# Export associated protein (SCO1964) in Streptomyces coelicolor

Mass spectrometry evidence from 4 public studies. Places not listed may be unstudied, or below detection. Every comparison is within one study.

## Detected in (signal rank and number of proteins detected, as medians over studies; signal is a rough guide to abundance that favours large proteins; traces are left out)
• cultured cells: #940 of 1900 (4 studies, 800 to 1000)

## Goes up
• M1152 vs M145 at 33 h after inoculation — mycelium of Streptomyces coelicolor M1152 from batch fermentations vs mycelium of Streptomyces coelicolor M145 from batch fermentations — 2.4x (n=3)

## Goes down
• strain 9H1A vs wild type — Streptomyces coelicolor colonies grown on SFM agar — 2x (n=3)